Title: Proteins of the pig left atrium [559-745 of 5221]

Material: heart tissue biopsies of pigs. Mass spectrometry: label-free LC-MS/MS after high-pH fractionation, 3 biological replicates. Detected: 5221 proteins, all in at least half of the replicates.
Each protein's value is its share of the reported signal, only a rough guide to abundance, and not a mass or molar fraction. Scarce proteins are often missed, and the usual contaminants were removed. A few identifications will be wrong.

proteasome (prosome, macropain) subunit, beta type, 1 (PSMB1): 290 ppm; RPL19: 290 ppm; eukaryotic translation initiation factor 4H (EIF4H): 290 ppm; methylcrotonoyl-CoA carboxylase 1 (alpha) (MCCC1): 290 ppm; leucine aminopeptidase 3 (ENSSSCG00000028448): 290 ppm; delta(3,5)-Delta(2,4)-dienoyl-CoA isomerase, mitochondrial (ECH1): 290 ppm; Uncharacterized protein (ENSSSCG00000026558): 290 ppm; Uncharacterized protein (PSMC2): 290 ppm; cadherin 2, type 1, N-cadherin (neuronal) (CDH2): 290 ppm; Sus scrofa superoxide dismutase 1, soluble (SOD1), mRNA. (SOD1): 290 ppm; Sus scrofa protein phosphatase 1 catalytic subunit alpha isoform (LOC733611), mRNA. (PPP1CA): 290 ppm; septin 2 (ENSSSCP00000017344): 290 ppm; Uncharacterized protein (YWHAQ): 290 ppm; serpin peptidase inhibitor, clade H (heat shock protein 47), member 1, (collagen binding protein 1) (SERPINH1): 290 ppm; RAB1A, member RAS oncogene family (RAB1A): 290 ppm; proteasome (prosome, macropain) 26S subunit, non-ATPase, 2 (PSMD2): 290 ppm; Uncharacterized protein (ENSSSCG00000028800): 290 ppm.
Sus scrofa cytochrome b5 type A (microsomal) (CYB5A), mRNA. (CYB5A): 290 ppm; Sus scrofa ribosomal protein L10a (RPL10A), mRNA. (RPL10A): 290 ppm; Uncharacterized protein (ENSSSCG00000000430): 290 ppm; NADH dehydrogenase (ubiquinone) 1 beta subcomplex, 3, 12kDa (ENSSSCG00000016100): 290 ppm; ribosomal protein L17 (RPL17): 280 ppm; aconitase 1, soluble (ACO1): 280 ppm; Sus scrofa catenin (cadherin-associated protein), beta 1, 88kDa (CTNNB1), mRNA. (CTNNB1): 280 ppm; coatomer protein complex, subunit alpha (COPA): 280 ppm; Sus scrofa ribosomal protein L13a (RPL13A), transcript variant 1, mRNA. (RPL13A): 280 ppm; ENSSSCG00000002538: 280 ppm; chromosome 14 open reading frame 2 (ENSSSCG00000002550): 280 ppm; proteasome (prosome, macropain) 26S subunit, ATPase, 6 (PSMC6): 280 ppm; Uncharacterized protein (ENSSSCG00000003007): 280 ppm; serpin peptidase inhibitor, clade B (ovalbumin), member 2 (SERPINB2): 280 ppm; ribosomal protein S3 (RPS3): 280 ppm; histone cluster 1, H1b (ENSSSCG00000030023): 280 ppm; Spliceosome RNA helicase DDX39B (DDX39B): 280 ppm.
Uncharacterized protein (ENSSSCG00000029846): 280 ppm; glyoxalase domain containing 4 (ENSSSCG00000017807): 280 ppm; Uncharacterized protein (RPS19): 280 ppm; 60S ribosomal protein L12 (RPL12): 280 ppm; ENSSSCG00000029802: 280 ppm; PDLIM1: 280 ppm; nipsnap homolog 3A (C. elegans) (ENSSSCG00000005422): 280 ppm; Sus scrofa NADH dehydrogenase (ubiquinone) 1 beta subcomplex, 8, 19kDa (NDUFB8), nuclear gene encoding mitochondrial protein, mRNA. (NDUFB8): 270 ppm; Uncharacterized protein (ENSSSCG00000029337): 270 ppm; apolipoprotein O (APOO): 270 ppm; nucleosome assembly protein 1-like 4 (NAP1L4): 270 ppm; synemin, intermediate filament protein (ENSSSCG00000029613): 270 ppm; Histone H3.3 (H3-3A): 270 ppm; ubiquitin specific peptidase 5 (isopeptidase T) (USP5): 270 ppm; 26S proteasome regulatory subunit 8 (PSMC5): 270 ppm; Sus scrofa epoxide hydrolase 1, microsomal (xenobiotic) (EPHX1), mRNA. (EPHX1): 270 ppm; ENSSSCG00000017267: 270 ppm.
creatine kinase, brain (CKB): 270 ppm; nuclear mitotic apparatus protein 1 (NUMA1): 270 ppm; Uncharacterized protein (LAMA4): 270 ppm; coatomer protein complex, subunit beta 2 (beta prime) (COPB2): 270 ppm; SWI/SNF related, matrix associated, actin dependent regulator of chromatin, subfamily a, member 5 (SMARCA5): 270 ppm; fission 1 (mitochondrial outer membrane) homolog (S. cerevisiae) (ENSSSCG00000027757): 270 ppm; microtubule-actin crosslinking factor 1 (MACF1): 270 ppm; ribosomal protein L11 (RPL11): 270 ppm; LAMA2: 270 ppm; Proteasome subunit alpha type (PSMA3): 260 ppm; ornithine aminotransferase (OAT): 260 ppm; SET: 260 ppm; BCL2-like 13 (apoptosis facilitator) (BCL2L13): 260 ppm; Uncharacterized protein (ENSSSCG00000026127): 260 ppm; neural cell adhesion molecule 1 (NCAM1): 260 ppm; ATPase, Na+/K+ transporting, alpha 3 polypeptide (ATP1A3): 260 ppm; Inter-alpha-trypsin inhibitor heavy chain H2 (ITIH2): 260 ppm.
Sus scrofa dimeric dihydrodiol dehydrogenase (SUS2DD), mRNA. (DHDH): 260 ppm; acyl-CoA synthetase short-chain family member 3 (ACSS3): 260 ppm; ENSSSCG00000020706: 260 ppm; RAB11B, member RAS oncogene family (RAB11B): 260 ppm; NADH dehydrogenase (ubiquinone) Fe-S protein 4, 18kDa (NADH-coenzyme Q reductase) (NDUFS4): 260 ppm; proteasome (prosome, macropain) 26S subunit, non-ATPase, 11 (PSMD11): 260 ppm; DHX9: 260 ppm; NSFL1 (p97) cofactor (p47) (NSFL1C): 260 ppm; KH-type splicing regulatory protein (KHSRP): 260 ppm; Sus scrofa calcium channel, voltage-dependent, alpha 2/delta subunit 1 (CACNA2D1), mRNA. (CACNA2D1): 260 ppm; Adenylyl cyclase-associated protein (CAP2): 250 ppm; huntingtin interacting protein 1 (HIP1): 250 ppm; UDP-glucose pyrophosphorylase 2 (UGP2): 250 ppm; FKBP3: 250 ppm; Cystatin-B (CSTB): 250 ppm; Protein S100-A10 (S100A10): 250 ppm; Sus scrofa heterogeneous nuclear ribonucleoprotein C (C1/C2) (HNRNPC), transcript variant 1, mRNA. (HNRNPC): 250 ppm.
transcription elongation factor B (SIII), polypeptide 1 (15kDa, elongin C) (ELOC): 250 ppm; Calpain-1 catalytic subunit (CAPN1): 250 ppm; Alpha-centractin (ACTR1A): 250 ppm; Sus scrofa actin, alpha 1, skeletal muscle (ACTA1), mRNA. (ACTA1): 250 ppm; ubiquitin-conjugating enzyme E2 variant 1 (UBE2V1): 250 ppm; archain 1 (ARCN1): 250 ppm; HECT, UBA and WWE domain containing 1, E3 ubiquitin protein ligase (HUWE1): 250 ppm; coiled-coil-helix-coiled-coil-helix domain containing 10 (CHCHD10): 250 ppm; Uncharacterized protein (ENSSSCG00000002351): 250 ppm; Uncharacterized protein (ENSSSCG00000027658): 250 ppm; apolipoprotein A-IV (APOA4): 250 ppm; cofilin 1 (non-muscle) (CFL1): 250 ppm; nebulin-related anchoring protein (NRAP): 250 ppm; ribosomal protein S20 (RPS20): 250 ppm; seryl-tRNA synthetase (SARS): 240 ppm; N(alpha)-acetyltransferase 50, NatE catalytic subunit (NAA50): 240 ppm; mitochondrial carrier 2 (MTCH2): 240 ppm.
Uncharacterized protein (ENSSSCG00000004963): 240 ppm; inositol(myo)-1(or 4)-monophosphatase 1 (IMPA1): 240 ppm; mitochondrial pyruvate carrier 2 (BRP44): 240 ppm; ribosomal protein L13 (RPL13): 240 ppm; Uncharacterized protein (ENSSSCG00000022174): 240 ppm; NADH dehydrogenase (ubiquinone) 1 beta subcomplex, 7, 18kDa (NDUFB7): 240 ppm; phosphohistidine phosphatase 1 (ENSSSCG00000005826): 240 ppm; Sus scrofa prosaposin (PSAP), mRNA. (PSAP): 240 ppm; heat shock protein, alpha-crystallin-related, B6 (HSPB6): 240 ppm; proteasome (prosome, macropain) 26S subunit, ATPase, 1 (PSMC1): 240 ppm; PHKA1: 240 ppm; Glutathione S-transferase omega-1 (GSTO1): 230 ppm; proteasome (prosome, macropain) subunit, alpha type, 7 (PSMA7): 230 ppm; USO1 vesicle transport factor (USO1): 230 ppm; prostaglandin E synthase 3 (cytosolic) (PTGES3): 230 ppm; ribosomal protein S10 (RPS10): 230 ppm; COP9 signalosome complex subunit 4 (COPS4): 230 ppm.
Uncharacterized protein (ENSSSCG00000030385): 230 ppm; hypoxia up-regulated 1 (HYOU1): 230 ppm; Uncharacterized protein (ACTN1): 230 ppm; Large ribosomal subunit protein eL27 (RPL27): 230 ppm; acyl-CoA synthetase family member 3 (ACSF3): 230 ppm; armadillo repeat gene deleted in velocardiofacial syndrome (ARVCF): 230 ppm; Small ribosomal subunit protein eS12 (RPS12): 230 ppm; pyruvate dehyrogenase phosphatase catalytic subunit 1 (PDP1): 230 ppm; Uncharacterized protein (ENSSSCG00000020775): 230 ppm; Sus scrofa DnaJ (Hsp40) homolog, subfamily A, member 4 (DNAJA4), mRNA. (DNAJA4): 230 ppm; coagulation factor II (thrombin) (F2): 230 ppm; A kinase (PRKA) anchor protein 12 (AKAP12): 230 ppm; Branched-chain-amino-acid aminotransferase, mitochondrial (BCAT2): 230 ppm; ribosomal protein L21 (RPL21): 230 ppm; Uncharacterized protein (ITIH1): 220 ppm; 5-nucleotidase, cytosolic IA (NT5C1A): 220 ppm; Uncharacterized protein (ENSSSCG00000028626): 220 ppm.
hypoxanthine-guanine phosphoribosyltransferase (HPRT1): 220 ppm; fatty acid binding protein 7, brain (FABP7): 220 ppm; Sus scrofa ribosomal protein L35 (RPL35), mRNA. (RPL35): 220 ppm; adducin 3 (gamma) (ADD3): 220 ppm; proteasome (prosome, macropain) subunit, alpha type, 4 (PSMA4): 220 ppm; ribosomal protein L30 (RPL30): 220 ppm; Sus scrofa cell division cycle 42 (GTP binding protein, 25kDa) (CDC42), mRNA. (CDC42): 220 ppm; ankyrin 2, neuronal (ANK2): 220 ppm; 60S acidic ribosomal protein P1 (RPLP1): 220 ppm; Uncharacterized protein (ENSSSCG00000006229): 220 ppm; nexilin (F actin binding protein) (NEXN): 220 ppm; SGCG: 220 ppm; CNDP2: 220 ppm; purine-rich element binding protein A (PURA): 220 ppm; plastin 3 (PLS3): 220 ppm; heterogeneous nuclear ribonucleoprotein D (AU-rich element RNA binding protein 1, 37kDa) (HNRNPD): 220 ppm; NME/NM23 nucleoside diphosphate kinase 3 (NME3): 210 ppm.
Proteasome subunit beta type (ENSSSCG00000002036): 210 ppm; regulator of microtubule dynamics 1 (RMDN1): 210 ppm; Sus scrofa MACRO domain containing 1 (MACROD1), mRNA. (MACROD1): 210 ppm; Sus scrofa calpain, small subunit 1 (CAPNS1), mRNA. (CAPNS1): 210 ppm; AP2B1: 210 ppm; NADH dehydrogenase (ubiquinone) Fe-S protein 7, 20kDa (NADH-coenzyme Q reductase) (NDUFS7): 210 ppm; ribosomal protein L9 (RPL9): 210 ppm; annexin A7 (ANXA7): 210 ppm; up-regulated during skeletal muscle growth 5 homolog (mouse) (ENSSSCG00000010001): 210 ppm; Y box binding protein 3 (YBX3): 210 ppm; chromosome 14 open reading frame 166 (C14orf166): 210 ppm; Uncharacterized protein (ENSSSCG00000006260): 210 ppm; Large ribosomal subunit protein eL31 (RPL31): 210 ppm; chloride intracellular channel 4 (ENSSSCG00000022314): 210 ppm; Sus scrofa carbohydrate kinase domain containing (CARKD), transcript variant 1, mRNA. (NAXD): 210 ppm; transmembrane emp24-like trafficking protein 10 (yeast) (ENSSSCG00000002382): 210 ppm; RAB10, member RAS oncogene family (RAB10): 210 ppm.
guanosine monophosphate reductase (GMPR): 210 ppm; isochorismatase domain containing 1 (ISOC1): 210 ppm; endoplasmic reticulum protein 29 (ERP29): 210 ppm; Small ribosomal subunit protein uS13 (RPS18): 210 ppm; damage-specific DNA binding protein 1, 127kDa (DDB1): 210 ppm; hepatoma-derived growth factor (HDGF): 210 ppm; FBN1: 210 ppm; ethylmalonic encephalopathy 1 (ENSSSCG00000030364): 210 ppm; ENSSSCG00000004735: 210 ppm; Uncharacterized protein (PSMD3): 200 ppm; heterogeneous nuclear ribonucleoprotein R (HNRNPR): 200 ppm; early endosome antigen 1 (EEA1): 200 ppm; Sus scrofa low density lipoprotein receptor-related protein associated protein 1 (LRPAP1), mRNA. (LRPAP1): 200 ppm; Uncharacterized protein (CAND1): 200 ppm; Sus scrofa thymopoietin (TMPO), mRNA. (TMPO): 200 ppm; Sus scrofa ARP2 actin-related protein 2 homolog (yeast) (ACTR2), mRNA. (ACTR2): 200 ppm; ribosomal protein S6 (RPS6): 200 ppm.